**Compounds identified in Parmigiano Reggiano cheese from Italy by LC-MS/MS**

Parmigiano Reggiano is a hard Italian cheese made from cow's milk and aged for many months. During ripening, milk proteins are broken down into peptides and free amino acids, and the starter bacteria convert some amino acids into other metabolites. The cheese was extracted with ethanol and analysed by reverse-phase liquid chromatography with positive-mode tandem mass spectrometry. Compounds were named by matching their fragment spectra to libraries.

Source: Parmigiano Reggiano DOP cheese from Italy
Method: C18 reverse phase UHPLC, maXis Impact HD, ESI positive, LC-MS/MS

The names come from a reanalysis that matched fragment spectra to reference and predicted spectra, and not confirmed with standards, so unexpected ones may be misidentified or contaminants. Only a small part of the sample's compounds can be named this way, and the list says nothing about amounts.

Arginine
Glu-Tyr
Indolelactic acid
Methionine
pyroGlu-Pro
Tetrahydroharman-3-carboxylic acid

Most identifications come from casein breakdown: free arginine and methionine, the dipeptide Glu-Tyr and the cyclized peptide pyroGlu-Pro. Glutamyl dipeptides and pyroglutamyl peptides are known to build up in long-ripened cheeses. Indolelactic acid is made from tryptophan by lactic acid bacteria, and tetrahydroharman-3-carboxylic acid is a tryptophan condensation product also reported in fermented foods.